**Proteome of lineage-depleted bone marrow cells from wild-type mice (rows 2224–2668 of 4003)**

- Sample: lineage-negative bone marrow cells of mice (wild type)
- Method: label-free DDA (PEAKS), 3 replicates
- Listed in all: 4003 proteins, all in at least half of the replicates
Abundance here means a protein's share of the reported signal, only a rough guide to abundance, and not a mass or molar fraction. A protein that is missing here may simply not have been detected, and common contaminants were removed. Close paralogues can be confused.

Symbol	Share (ppm)	Seen in
Wdr33	18	3/3
Gmip	17	3/3
Spi1	17	3/3
Dbi	17	3/3
Cmpk2	17	3/3
Ndufa8	17	3/3
Prkra	17	3/3
Rbbp5	17	3/3
Scyl3	17	3/3
Sbno1	17	3/3
Rbm12	17	3/3
Ythdf1	17	3/3
Igkv19-93	17	3/3
Utrn	17	3/3
Denr	17	3/3
Nip7	17	3/3
Aatf	17	3/3
Ppp1r18	17	3/3
Phf6	17	3/3
Uchl3	17	3/3
Elp2	17	3/3
Nrbp1	17	3/3
Snx9	17	3/3
Irf8	17	3/3
Pak1ip1	17	3/3
Chmp4b	17	3/3
Ilkap	17	3/3
Tom1	17	3/3
Snrpe	17	3/3
Rbm6	17	3/3
Babam1	17	3/3
Fundc2	17	3/3
Asap1	17	3/3
Atp6ap1	17	3/3
Tmbim6	17	3/3
Ptgr2	17	3/3
Ywhag	17	3/3
Eloa	17	3/3
Cd2bp2	17	3/3
Nxn	17	3/3
Rbm22	17	3/3
Ptpa	17	3/3
Pik3r1	17	3/3
Mccc2	17	3/3
Scfd1	17	3/3
Pik3r4	17	3/3
Dctn4	17	3/3
Abraxas2	17	3/3
Pigt	17	3/3
Eif2b2	17	3/3
Basp1	17	3/3
Psmd13	17	3/3
Man2c1	17	3/3
Ikzf3	17	3/3
Cit	17	3/3
Grwd1	16	3/3
Ly6d	16	3/3
H1fx	16	3/3
Csnk1a1	16	3/3
Kgd4	16	3/3
Pias4	16	3/3
Wfdc21	16	3/3
Aak1	16	3/3
Glmp	16	3/3
Psmg1	16	3/3
Cd74	16	3/3
Sp3	16	3/3
Wdr91	16	3/3
Steap3	16	3/3
Lamtor3	16	3/3
Eif3e	16	3/3
Cfp	16	3/3
Vac14	16	3/3
Mbd2	16	3/3
Rnf20	16	3/3
Clpx	16	3/3
Papss2	16	3/3
Ube2h	16	3/3
Psme2	16	3/3
Cmtr1	16	3/3
Q9D937	16	3/3
Prkacb	16	3/3
Ppie	16	3/3
Rab6a	16	3/3
Slc39a7	16	3/3
Ces1d	16	3/3
Atp5mf	16	3/3
Nol6	16	3/3
Creb1	16	3/3
Fto	16	3/3
Dpp9	16	3/3
Stk38	16	3/3
Oxr1	16	3/3
Itga2	16	3/3
Utp4	16	3/3
Slc25a10	16	3/3
Ppp1r21	16	3/3
Akap13	16	3/3
Sptlc2	16	3/3
Ythdf3	16	3/3
Pofut1	16	3/3
Tmco1	16	3/3
Scin	16	3/3
Cstf3	16	3/3
Zzef1	16	3/3
Pstpip1	16	3/3
Ppan	16	3/3
Arfgef1	16	3/3
Mapk3	16	3/3
Plod3	16	3/3
Gm2663	15	2/3
Eif3m	15	3/3
Brd3	15	3/3
Naa25	15	3/3
Rbm26	15	3/3
Pdlim5	15	3/3
Ints1	15	3/3
Aacs	15	3/3
Rgs19	15	3/3
Rpp30	15	3/3
Nadk2	15	3/3
Sgsh	15	3/3
Atad2b	15	3/3
Ano6	15	3/3
Cst3	15	3/3
Cnot10	15	3/3
Vrk3	15	3/3
Ube2g1	15	3/3
Arrb1	15	3/3
Lxn	15	3/3
Imp4	15	3/3
Crot	15	3/3
Rbm28	15	3/3
Ndufs5	15	3/3
Ncapd3	15	3/3
Tle3	15	3/3
Edc3	15	3/3
Pacs1	15	3/3
Tes3-ps	15	3/3
Slc35b2	15	3/3
Sfxn3	15	3/3
Hibadh	15	3/3
Hat1	15	3/3
Ash2l	15	3/3
Cisd2	15	3/3
Gclc	15	3/3
Atp6v1h	15	3/3
Ranbp9	15	3/3
Npc1	15	3/3
Cdc123	15	3/3
Ppp1r11	15	3/3
Lamtor1	15	3/3
Thyn1	15	3/3
Ugdh	15	3/3
Surf6	15	3/3
Ikzf1	15	3/3
Clns1a	15	3/3
Sipa1	15	3/3
Exosc7	15	3/3
Rigi	15	3/3
Golga2	15	3/3
Zc3h18	15	3/3
Ppt1	15	3/3
Ube4b	14	3/3
Nup210	14	3/3
Mark2	14	3/3
Rab3gap1	14	3/3
Chlsn	14	3/3
Nop14	14	3/3
Eif2b3	14	3/3
Rsf1	14	3/3
Ero1b	14	3/3
Pclaf	14	3/3
Ghitm	14	3/3
Psmb5	14	3/3
Cc2d1b	14	3/3
LRWD1	14	3/3
Pdpr	14	3/3
Nosip	14	3/3
Gnai3	14	3/3
Dhx29	14	3/3
Cebpz	14	3/3
Sephs2	14	3/3
Wapl	14	3/3
Pik3cd	14	3/3
Ppp1r10	14	3/3
Wls	14	3/3
Pycr2	14	3/3
H6pd	14	3/3
Isca2	14	3/3
Exoc7	14	3/3
Heatr3	14	3/3
Nipsnap3b	14	3/3
Hnrnpd	14	3/3
Ppp1cb	14	3/3
Slc25a20	14	3/3
Ptk2b	14	3/3
Myh14	14	3/3
Plbd2	14	3/3
Tssc4	14	3/3
Tpx2	14	3/3
Ncbp3	14	3/3
Larp4b	14	3/3
Cpsf4	14	3/3
Smap1	14	3/3
Dnah7a	14	3/3
Grk6	14	3/3
Scaf11	14	3/3
Acp1	14	3/3
Timeless	14	3/3
Pwp2	14	3/3
Ppp4r3a	14	3/3
Ubr7	14	3/3
Ryr1	14	3/3
Psmd12	14	3/3
Chchd3	14	3/3
Adprh	13	3/3
Ttll12	13	3/3
Atad3a	13	3/3
Slc27a4	13	3/3
Mdn1	13	3/3
Arpc1a	13	3/3
Ssr3	13	3/3
Pld1	13	3/3
Mtnd4	13	3/3
Igkv12-44	13	3/3
Sptlc1	13	3/3
Mre11	13	3/3
Inpp5b	13	3/3
Leo1	13	3/3
Dnmt3a	13	3/3
Pum2	13	3/3
Rrp7a	13	3/3
Anapc4	13	3/3
Derl1	13	3/3
Htt	13	3/3
Dnajb4	13	3/3
Ep400	13	3/3
Scaf4	13	3/3
Reps1	13	3/3
Ltbp1	13	3/3
Phip	13	3/3
Golga5	13	3/3
Pdhx	13	3/3
Nle1	13	3/3
Ptpre	13	3/3
Abcd3	13	3/3
Nelfa	13	3/3
Alg2	13	3/3
Fbxo22	13	3/3
Rtn3	13	3/3
Tspo	13	3/3
Ubfd1	13	3/3
Papss1	13	3/3
Qrich1	13	3/3
Asf1b	13	3/3
Scarb2	13	3/3
Rab3gap2	13	3/3
Zfr	13	3/3
Tut4	13	3/3
Itpr3	13	3/3
Asf1a	13	3/3
Exosc2	13	3/3
Rpf2	13	3/3
Tbc1d9b	13	3/3
Ccnk	13	3/3
Atxn2l	13	3/3
Morf4l2	13	3/3
Ciao1	13	3/3
Cnot2	13	3/3
Ehbp1l1	13	3/3
Cops6	13	3/3
Ndufa13	12	3/3
Xrn1	12	3/3
Tifa	12	3/3
Tnpo1	12	3/3
Coasy	12	3/3
Yipf5	12	3/3
Slc4a1ap	12	3/3
Prkca	12	3/3
Nfyc	12	3/3
Psme3ip1	12	3/3
Atp6v0a1	12	3/3
Ep300	12	3/3
Prpf38b	12	3/3
Kcnab2	12	3/3
Q6PIU9	12	3/3
Exosc9	12	3/3
Atp1b1	12	3/3
Tollip	12	3/3
Nudcd1	12	3/3
Tbc1d5	12	3/3
Ctbp2	12	3/3
Ccdc86	12	3/3
Bsg	12	3/3
Gtf3c5	12	3/3
Ppm1f	12	3/3
Pdxk	12	3/3
Grpel1	12	3/3
Arf5	12	3/3
Ubqln4	12	3/3
Riox2	12	3/3
Wnk1	12	3/3
Agpat2	12	3/3
Arap3	12	3/3
Foxp1	12	3/3
Las1l	12	3/3
Taf1	12	3/3
Coro2a	12	3/3
Mgat2	12	3/3
Taf4	12	3/3
Igf2r	12	3/3
Nfatc2ip	12	3/3
Urod	12	3/3
Mapkapk2	12	3/3
Ros1	12	3/3
Chd3	12	3/3
Bzw2	12	3/3
Hnrnph3	12	3/3
Nt5c	12	3/3
Fam98a	12	3/3
Odr4	12	3/3
Znf326	12	3/3
Rrp1	12	3/3
Aarsd1	12	3/3
Agl	12	3/3
Smc6	12	3/3
Abhd12	12	3/3
Aga	12	3/3
Clasp2	12	3/3
Micu1	12	3/3
Fndc3a	12	3/3
Selp	12	3/3
Cmtm7	12	3/3
Tars2	11	3/3
Timm23	11	3/3
Gtf2e2	11	3/3
Rrs1	11	3/3
Clptm1l	11	3/3
Hmgcl	11	3/3
Nln	11	3/3
Heatr1	11	3/3
Eif3k	11	3/3
Prps2	11	3/3
Ube2j1	11	3/3
Sap30bp	11	3/3
Nsmce2	11	3/3
Isg20l2	11	3/3
Setd3	11	3/3
Atp6v1g1	11	3/3
Madd	11	3/3
Mrps9	11	3/3
Sptbn2	11	2/3
Max	11	3/3
Acy1	11	3/3
Mlkl	11	3/3
Ppp3ca	11	3/3
C5ar1	11	3/3
Ints6	11	3/3
Tm7sf3	11	3/3
Xpo7	11	3/3
Nop9	11	3/3
Tiprl	11	3/3
Acadsb	11	3/3
Fcho2	11	3/3
Ddx41	11	3/3
Gla	11	3/3
Pdia5	11	3/3
Uba5	11	3/3
Casp1	11	3/3
Hbs1l	11	3/3
Tbc1d10b	11	3/3
Tsc22d4	11	3/3
Atl2	11	3/3
Dmap1	11	3/3
Dok1	11	3/3
Scrn2	11	3/3
Aimp2	11	3/3
Mrrf	11	3/3
Ddx52	11	3/3
Kalrn	11	3/3
Polr2c	11	3/3
Polr2g	11	3/3
Abhd14b	11	3/3
Dynlrb1	11	3/3
Lrrc37a	11	2/3
Dhx30	11	3/3
Xrcc1	11	3/3
Tmed5	11	3/3
Mecr	11	3/3
Myo7a	11	3/3
P01654	11	3/3
Arid1b	11	3/3
Nhsl2	11	3/3
Luc7l	11	3/3
Gsk3a	11	3/3
Arhgef7	11	3/3
Mybpc1	11	3/3
Irf2bp1	11	3/3
Washc2	11	3/3
Nlrx1	11	3/3
Timm17b	10	3/3
Tln2	10	3/3
Fmnl2	10	3/3
Osbpl9	10	3/3
Chmp1b2	10	3/3
Map2k3	10	3/3
Nsdhl	10	3/3
Nat2	10	3/3
Ctbs	10	3/3
Rfc4	10	3/3
Rap1gds1	10	3/3
Gm10273	10	3/3
Otud6b	10	3/3
Hsdl2	10	3/3
Mmut	10	3/3
Rpap3	10	3/3
Prkab1	10	3/3
Acot8	10	3/3
Usp8	10	3/3
Itch	10	3/3
Carnmt1	10	3/3
Erlin1	10	3/3
Sar1a	10	3/3
Nfam1	10	3/3
Gpc1	10	3/3
Ankle2	10	3/3
Baz2a	10	3/3
Ppp1r2	10	3/3
Nsa2	10	3/3
Gpalpp1	10	3/3
Rrp15	10	3/3
Scamp1	10	3/3
Lcmt1	10	3/3
Smn1	10	3/3
Incenp	10	3/3
Hpcal1	9.9	3/3
Ncaph2	9.9	2/3
Parp2	9.9	3/3
Dtx3l	9.9	3/3
Osbpl11	9.9	3/3
Myom1	9.8	3/3
Rbm38	9.8	3/3
Snx12	9.8	3/3
Atp5me	9.8	3/3